**Putative phospholipase B-like 2 (PLBD2) in Homo sapiens (entries 1 to 296 of 890)**

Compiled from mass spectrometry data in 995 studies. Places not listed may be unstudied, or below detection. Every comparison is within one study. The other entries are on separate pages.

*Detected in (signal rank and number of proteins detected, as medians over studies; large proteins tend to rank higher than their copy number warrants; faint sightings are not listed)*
cultured adipocytes	#200 of 6000 (1 study)
cortex-derived Silk-Ovarioids	#98 of 580 (1 study)
blood outgrowth endothelial cells	#480 of 8300 (1 study)
sweat	#160 of 920 (2 studies)
medulla-derived Silk-Ovarioids	#130 of 580 (1 study)
HFFF2 cells	#430 of 6700 (1 study)
hepatocyte-like cells	#310 of 3300 (1 study)
kidney endothelial cells	#520 of 8500 (1 study)
astrocytes (Homo sapiens with Severe acute respiratory syndrome coronavirus 2)	#420 of 5600 (1 study)
cardiac endothelial cells	#520 of 8400 (1 study)
liver endothelial cells	#530 of 8400 (1 study)
astrocytes (Homo sapiens with Human immunodeficiency virus 1 with Severe acute respiratory syndrome coronavirus 2)	#460 of 5600 (1 study)
bone marrow mesenchymal stromal cells	#430 of 4800 (2 studies, 220 to 640)
lung endothelial cells	#570 of 8500 (1 study)
valve interstitial cells	#550 of 7600 (1 study)
adrenal medulla	#330 of 2400 (1 study)
ReN-derived astrocytes	#320 of 2300 (1 study)
iPSC-derived macrophages	#450 of 4500 (4 studies, 380 to 1200)
iPSC-derived astrocytes	#570 of 6800 (4 studies, 180 to 1000)
induced neurons	#540 of 5900 (5 studies, 280 to 1400)
testicular peritubular cells	#360 of 2600 (2 studies, 280 to 450)
bone marrow stromal cells	#380 of 2800 (2 studies, 340 to 430)
brain endothelial cells	#690 of 8500 (1 study)
stem cell-derived islets	#520 of 4700 (1 study)
brown adipocytes	#440 of 3100 (1 study)
osteoblasts	#670 of 7100 (1 study)
synovial fibroblasts	#530 of 4100 (2 studies, 460 to 610)
LX-2 cells	#720 of 7300 (2 studies, 270 to 1200)
microglia	#720 of 7200 (1 study)
endothelial colony forming cells	#780 of 8300 (1 study)
dermal fibroblasts	#630 of 5300 (8 studies, middle half 560 to 890)
iPSC-derived microglia	#600 of 4800 (4 studies, 210 to 2100)
entorhinal cortex	#630 of 4800 (1 study)
adrenal gland	#740 of 6300 (3 studies, 540 to 800)
pericytes	#760 of 6500 (1 study)
iPSC-derived endothelial cells	#780 of 6700 (1 study)
iPSC-derived midbrain dopaminergic neurons	#780 of 6800 (2 studies, 500 to 1100)
monocyte-derived macrophages	#700 of 5000 (8 studies, middle half 440 to 980)
pericytes (Homo sapiens with Severe acute respiratory syndrome coronavirus 2)	#810 of 6500 (1 study)
lung microvascular endothelial cells	#680 of 4600 (1 study)
Merkel cell carcinoma xenograft tumor (Homo sapiens with Mus musculus)	#1000 of 11000 (1 study)
circulating osteoprogenitor cells	#540 of 2900 (1 study)
kidney tubular epithelial cells	#990 of 9200 (1 study)
induced hepatocytes	#810 of 5900 (1 study)
iPSC-derived dopaminergic neurons	#990 of 8800 (1 study)
CaOV3 cells	#770 of 5000 (1 study)
pericytes (Homo sapiens with Human immunodeficiency virus 1 with Severe acute respiratory syndrome coronavirus 2)	#880 of 6500 (1 study)
aqueous humor	#310 of 780 (5 studies, 220 to 390)
pancreatic duct-like organoids	#790 of 5200 (2 studies, 490 to 1100)
cardiac fibroblasts	#620 of 3200 (2 studies, 380 to 860)
hepatic stellate cells	#920 of 6400 (1 study)
proximal tubular epithelial cells	#950 of 6400 (1 study)
VL-17A cells	#930 of 6100 (1 study)
melanoma	#1000 of 7300 (3 studies, 360 to 2300)
aortic endothelial cells	#950 of 6100 (2 studies, 520 to 1400)
EBC-1 cells	#860 of 5000 (2 studies, 620 to 1100)
choroid plexus organoids	#980 of 6300 (1 study)
limbal epithelial stem cells	#820 of 4100 (1 study)
K029A cells	#1000 of 6600 (1 study)
WI-38 cells	#640 of 2500 (1 study)
HBLAK cells	#640 of 2400 (1 study)
iPSC-derived neurons	#1100 of 6800 (6 studies, 360 to 2500)
tumor-associated macrophages	#900 of 4700 (2 studies, 480 to 1300)
iPSC-derived astrocytes (Homo sapiens with JC polyomavirus)	#1200 of 7600 (1 study)
seminal plasma	#370 of 780 (1 study)
cholangiocytes	#1200 of 7500 (1 study)
coronary artery smooth muscle cells	#810 of 3600 (2 studies, 640 to 980)
urine	#450 of 1100 (11 studies, middle half 330 to 510)
cardiac microtissue	#780 of 3300 (1 study)
iPSC-derived neural cells	#1300 of 8300 (1 study)
VCaP cells	#1100 of 6300 (2 studies, 840 to 1400)
EA.hy926 cells	#1200 of 7900 (2 studies)
ARPE-19 cells	#1100 of 6600 (2 studies, 870 to 1400)
pancreatic β-like cell spheroids	#690 of 2400 (1 study)
lentoid bodies	#1300 of 8700 (1 study)
N/TERT-1 keratinocytes	#1200 of 6900 (1 study)
SaOS-2 cells	#1100 of 5400 (2 studies, 300 to 1900)
liver sinusoidal endothelial cells	#1200 of 6800 (1 study)
KM12C cells	#1200 of 6800 (1 study)
semen	#530 of 1300 (2 studies, 350 to 700)
OPM-2 cells	#1300 of 8100 (1 study)
Tig120 fibroblasts	#890 of 3500 (1 study)
feces	#380 of 610 (1 study)
HUVEC	#1200 of 6500 (5 studies, 710 to 2400)
monocytes	#790 of 2600 (2 studies, 590 to 980)
granulosa cells	#990 of 4000 (4 studies, 840 to 1500)
neurons	#1200 of 5800 (1 study)
fibroblasts (Homo sapiens with Human betaherpesvirus 5)	#1300 of 6900 (1 study)
HFFF2 cells (Homo sapiens with Human betaherpesvirus 5)	#1300 of 6800 (1 study)
cardiac organoids	#1200 of 5200 (2 studies, 810 to 1500)
prostate tumor orthograft (Homo sapiens with Mus musculus)	#880 of 3000 (1 study)
IGROV1 cells	#1200 of 5200 (1 study)
MD55A3 cells	#1400 of 7700 (1 study)
macrophages	#990 of 3600 (2 studies, 630 to 1400)
OKF6/TERT1 cells	#1100 of 4100 (1 study)
osteosarcoma cells	#1400 of 7100 (1 study)
cervical squamous cell carcinoma cells	#1400 of 6300 (1 study)
skin tumor	#1400 of 6500 (1 study)
prostate cancer organoids	#1500 of 7100 (1 study)
retinal pigment epithelium	#1500 of 7100 (1 study)
skeletal muscle myotubes	#1000 of 3400 (2 studies, 750 to 1300)
astrocytes	#1200 of 4800 (2 studies, 380 to 2000)
stratum corneum	#1000 of 3500 (1 study)
HCA2 fibroblasts	#780 of 2000 (1 study)
KM12SM cells	#1400 of 6700 (1 study)
differentiated neurons	#1000 of 3200 (1 study)
neural stem cells	#1600 of 8400 (2 studies, 1600 to 1700)
Hs 578T cells	#1400 of 5800 (1 study)
iPSC-derived retinal pigment epithelium	#1600 of 7600 (1 study)
umbilical vein endothelial cells	#1300 of 5400 (5 studies, 860 to 2200)
fibroblasts	#1400 of 5700 (6 studies, 560 to 1700)
double-positive cells	#1400 of 5800 (1 study)
NCI-H929 cells	#1700 of 8500 (1 study)
HFF-1 cells (Homo sapiens with Human betaherpesvirus 5)	#1300 of 5100 (1 study)
rectal cancer	#1200 of 4000 (1 study)
IMR-90 cells	#1600 of 7500 (1 study)
3D bone model	#1100 of 3300 (1 study)
skin fibroblasts	#1200 of 4300 (8 studies, middle half 720 to 2200)
giant cell tumor of bone cells	#1600 of 7000 (1 study)
internal thoracic artery endothelial cells	#1100 of 3000 (1 study)
bone marrow mesenchymal progenitor cells	#1100 of 3500 (1 study)
92-1 cells	#1100 of 2900 (1 study)
fibroblasts (Homo sapiens with Murine respirovirus)	#1700 of 7300 (1 study)
aortic valve	#1200 of 3800 (1 study)
A2780 cells	#1700 of 7300 (3 studies, 1400 to 2200)
iPSC-derived neuronal cells	#1700 of 7600 (1 study)
LP-1 cells	#1800 of 8100 (1 study)
Huh7 cells	#1700 of 7400 (9 studies, middle half 1600 to 2000)
Huh7 cells (Homo sapiens with Severe acute respiratory syndrome coronavirus 2)	#1800 of 7600 (1 study)
MFM223 and MDA-MB-231 cells	#1700 of 6900 (1 study)
NB1 cells	#1900 of 8300 (2 studies, 1600 to 2200)
H460 cells	#1700 of 6500 (1 study)
HFFF-TERT fibroblasts (Homo sapiens with Human betaherpesvirus 5)	#1700 of 7000 (2 studies, 1700 to 1800)
U-87 MG cells	#1800 of 7400 (3 studies, 1200 to 2900)
HFF cells infected with parasites (Toxoplasma gondii with Homo sapiens)	#1300 of 4000 (1 study)
VM-Cub-1 cells	#1000 of 2400 (1 study)
Huh7 cells (Homo sapiens with SARS coronavirus)	#1700 of 6500 (1 study)
bone marrow mesenchymal stem cells	#1300 of 4000 (3 studies, 1200 to 1600)
Calu-3 cells	#1800 of 7400 (2 studies, 1500 to 2100)
KGN cells	#1300 of 4100 (3 studies, 1000 to 1500)
BJ fibroblasts	#1000 of 2500 (1 study)
cerebrospinal fluid	#790 of 1400 (2 studies, 700 to 870)
neural progenitor cells	#1700 of 6500 (4 studies, 610 to 3100)
neuroepithelial stem cells	#1200 of 3200 (1 study)
MNT-1 cells	#1600 of 5800 (2 studies, 1200 to 2000)
brainstem	#1300 of 4000 (1 study)
skin	#1300 of 3700 (7 studies, 250 to 2200)
cerebral organoids	#1600 of 5700 (8 studies, middle half 1300 to 2100)
brain organoids (Homo sapiens with Oropouche virus)	#1500 of 5200 (1 study)
SNU-C5 cells (Homo sapiens with Escherichia coli)	#2000 of 9100 (1 study)
monocytes (Homo sapiens with Zika virus)	#1100 of 2800 (1 study)
lung adenocarcinoma cells	#1800 of 7100 (2 studies, 1200 to 2400)
cortical neurons	#1000 of 2200 (1 study)
epidermis	#700 of 1000 (1 study)
low-grade serous ovarian carcinoma cell lines	#1600 of 5500 (1 study)
foreskin fibroblasts	#1200 of 3000 (3 studies, 850 to 1400)
SK-OV-3 cells	#1500 of 4900 (1 study)
patient-derived tumoroids	#1800 of 6600 (1 study)
SNU-C5 cells	#2000 of 8000 (1 study)
RD cells	#1900 of 7700 (2 studies, 1600 to 2300)
hTERT-BJ-5ta fibroblasts	#1100 of 2300 (1 study)
iPSC-derived midbrain progenitor cells	#1800 of 6700 (1 study)
myotubes	#1300 of 3700 (2 studies, 870 to 1800)
colorectal cancer organoids	#1700 of 6200 (3 studies, 880 to 2600)
pancreatic stellate cells	#1400 of 4200 (1 study)
CHLA-266 cells	#1200 of 2700 (1 study)
skin-derived mast cells	#1400 of 4100 (1 study)
sperm	#1600 of 5000 (4 studies, 1000 to 2100)
WM239A cells	#1900 of 7200 (1 study)
LNCaP cells	#1700 of 6000 (7 studies, 1200 to 2500)
NIH:OVCAR-3 cells	#1600 of 4900 (1 study)
MKL-1 cells (Homo sapiens with Merkel cell polyomavirus)	#1400 of 3900 (1 study)
3D intestinal model	#740 of 1100 (1 study)
MRC-5 cells (Homo sapiens with Simian adenovirus Y25 with Severe acute respiratory syndrome coronavirus 2)	#1700 of 5900 (1 study)
SK-HEP-1 cells	#1400 of 3600 (1 study)
AML blasts	#1700 of 5800 (2 studies, 1500 to 2000)
liver metastasis	#1900 of 7000 (1 study)
monocyte-derived dendritic cells	#1100 of 2100 (1 study)
T24 cells	#1700 of 5700 (3 studies, 660 to 2100)
MCF7 and T47D cells	#2000 of 7400 (1 study)
neural stem cell spheroids	#1200 of 2600 (1 study)
dermal lymphatic endothelial cells	#1600 of 4600 (1 study)
myospheres	#1100 of 2500 (1 study)
induced pluripotent stem cells	#2000 of 7700 (15 studies, middle half 1600 to 2800)
liver spheroids	#1800 of 5900 (1 study)
glioblastoma cells	#1900 of 6800 (4 studies, 790 to 2400)
articular chondrocytes	#1500 of 4000 (2 studies, 440 to 2500)
gingival fibroblasts (Homo sapiens with Human alphaherpesvirus 1)	#1700 of 5200 (1 study)
SW1710 cells	#1200 of 2500 (1 study)
coronary artery endothelial cells	#1500 of 3900 (4 studies, 1200 to 1800)
Ewing sarcoma cells	#2000 of 7300 (1 study)
AC16 cells	#1900 of 6500 (2 studies, 1600 to 2200)
1BR3-hTERT cells	#2000 of 7400 (1 study)
AGS cells	#1700 of 5300 (3 studies, 1500 to 1800)
lymphoma cell lines	#2300 of 9100 (1 study)
jejunal enteroids	#2000 of 6700 (1 study)
Huh7 cells (Homo sapiens with MERS coronavirus)	#2000 of 6900 (1 study)
iPSC-derived cardiomyocyte differentiation culture	#1600 of 4400 (1 study)
MRC-5 cells	#1600 of 4700 (2 studies, 1500 to 1800)
Flp-In T-REx 293 cells	#2200 of 8300 (1 study)
KURAMOCHI cells	#1700 of 5100 (1 study)
bronchial epithelial cells (Homo sapiens with Severe acute respiratory syndrome-related coronavirus)	#1800 of 5400 (1 study)
Huh7 cells (Homo sapiens with Dengue virus)	#1000 of 1800 (1 study)
PNT1A cells	#1800 of 5300 (1 study)
keratinocytes	#1500 of 4000 (5 studies, 920 to 2700)
placenta barrier model	#2000 of 7000 (1 study)
prostate cancer cells	#2000 of 7100 (3 studies, 690 to 2300)
bronchoalveolar lavage fluid	#1100 of 2000 (3 studies, 540 to 2400)
MDA-MB-435 cells	#1100 of 2000 (1 study)
SK-MEL-28 cells	#2000 of 7000 (2 studies, 1800 to 2300)
SeAx cells	#1500 of 3500 (1 study)
UPMD2 cells	#1400 of 3200 (1 study)
iPSC-derived cardiomyocytes	#1900 of 6000 (7 studies, 750 to 3400)
Hep3B2.1-7 cells	#2000 of 6600 (1 study)
MOLM-13 cells	#1900 of 5800 (3 studies, 1600 to 2700)
CD8+ T cells	#1200 of 2500 (2 studies, 760 to 1700)
mesangial cells	#2100 of 6800 (1 study)
hESC-derived organoids	#2100 of 7200 (1 study)
bronchial epithelial cells	#1900 of 5500 (1 study)
stem cell-derived cerebral organoids	#1900 of 5600 (1 study)
iris	#1300 of 2800 (1 study)
peripheral blood AML blasts	#1900 of 5500 (1 study)
lung	#2200 of 7300 (4 studies, 1600 to 3000)
RPE1 cells	#1600 of 4200 (2 studies, 1400 to 1900)
MCF-7 cells	#2000 of 6100 (22 studies, middle half 1400 to 2400)
synovial membrane	#2100 of 7000 (1 study)
U1 cells (Homo sapiens with Human immunodeficiency virus 1)	#2000 of 6400 (1 study)
LGG275 astrocytoma cells	#1900 of 5300 (1 study)
HFF-1 cells	#1700 of 4700 (4 studies, 1200 to 2700)
RCC4 cells	#2000 of 6300 (1 study)
NCI-H2030 cells	#2000 of 6200 (1 study)
cancer-associated fibroblasts	#2100 of 6700 (2 studies, 860 to 3300)
naive B cells	#1100 of 1800 (1 study)
myoblasts (Homo sapiens with Zika virus)	#1500 of 3300 (1 study)
T47D cells	#1800 of 4800 (7 studies, 1600 to 4000)
U251 cells	#2100 of 6600 (2 studies, 2000 to 2300)
dermal microvascular endothelial cells	#2100 of 6700 (2 studies)
HEL cells	#1900 of 5500 (1 study)
differentiated neural progenitor cells	#2000 of 5900 (1 study)
MelJuSo cells	#2100 of 6700 (1 study)
HCT-15 cells	#2000 of 5900 (2 studies, 1000 to 3000)
fibroblasts (Homo sapiens with human cytomegalovirus)	#2100 of 6600 (1 study)
HFFF-TERT fibroblasts	#2200 of 6900 (2 studies, 1900 to 2500)
renal proximal tubular epithelial cells (Homo sapiens with BK polyomavirus)	#2300 of 7500 (1 study)
intestinal epithelial cell monolayers	#2000 of 5500 (1 study)
JHOC-5 cells	#2200 of 6900 (2 studies, 1300 to 3100)
SK-BR-3 cells	#2000 of 5700 (2 studies, 1600 to 2500)
myoblasts	#1600 of 3400 (1 study)
cytotrophoblast progenitor cells	#1500 of 2900 (1 study)
HT-29 cells	#2600 of 9100 (3 studies, 2200 to 3400)
dental pulp stem cells	#1800 of 4400 (1 study)
PC-3 cells	#2200 of 6400 (9 studies, middle half 1400 to 2700)
BJ-5ta cells	#2200 of 6400 (1 study)
brainstem organoids	#1500 of 3000 (1 study)
substantia nigra	#1900 of 5000 (2 studies, 1500 to 2300)
pleura	#2000 of 5500 (1 study)
CD8+ CAR-T cells	#2200 of 6400 (1 study)
SF188 cells	#1400 of 2800 (1 study)
PANC-1 and stellate cell co-culture	#1300 of 2200 (1 study)
OE33 cells	#2000 of 5500 (1 study)
NB4 cells	#1900 of 4900 (2 studies, 1500 to 2300)
midbrain organoids	#1800 of 4400 (2 studies, 1700 to 1900)
renal proximal tubular epithelial cells	#2400 of 7500 (1 study)
bronchial epithelial cells (Homo sapiens with Severe acute respiratory syndrome coronavirus 2)	#2000 of 5400 (1 study)
OV231 cells	#2300 of 7200 (1 study)
tear fluid	#1300 of 2400 (2 studies, 900 to 1800)
peripheral blood leukocytes	#1800 of 4100 (1 study)
HT-1080 cells	#2300 of 6600 (4 studies, 1500 to 2700)
Calu-3 cells (Homo sapiens with Severe acute respiratory syndrome coronavirus 2)	#2400 of 7400 (4 studies, 2000 to 4200)
1411H cells	#1300 of 2100 (1 study)
tumor pericytes	#2100 of 5600 (1 study)
N/TERT keratinocytes	#1900 of 4700 (1 study)
293T cells	#2400 of 7600 (1 study)
SNU-423 cells	#2300 of 6600 (1 study)
H9 embryonic stem cells	#1900 of 4600 (1 study)
NCI-H660 cells	#2700 of 9500 (1 study)
SW480 cells	#2400 of 6900 (7 studies, 770 to 3500)
U2OS cells	#2100 of 5700 (16 studies, middle half 1600 to 2900)
embryonic stem cells	#2400 of 7100 (6 studies, 1200 to 3100)
podocytes	#1500 of 2700 (2 studies, 1000 to 1900)
BE(2)-C cells	#2400 of 7400 (1 study)
mesenchymal stem cells	#2000 of 4800 (4 studies, 920 to 3500)
thyroid	#1300 of 1900 (1 study)
medulloblastoma tumor	#2600 of 8300 (1 study)
mature monocyte-derived dendritic cells	#1800 of 3800 (1 study)
DLD-1 cells	#2300 of 6600 (5 studies, 1900 to 4200)
pancreatic neuroendocrine neoplasm	#2400 of 7000 (1 study)
293T cells (Homo sapiens with Severe acute respiratory syndrome coronavirus 2)	#2500 of 7600 (1 study)
MEL202 R625G-DEG cells	#2500 of 7900 (1 study)
QH cells	#1700 of 3500 (1 study)
A-498 cells	#2500 of 7400 (1 study)
SW620 cells	#2400 of 6800 (3 studies, 1600 to 3500)
HepG2 cells	#2300 of 6400 (18 studies, middle half 1700 to 2400)
JJN-3 cells	#2700 of 8400 (1 study)
TT cells	#2600 of 8100 (1 study)
Jurkat cells	#2400 of 6800 (11 studies, middle half 2000 to 2800)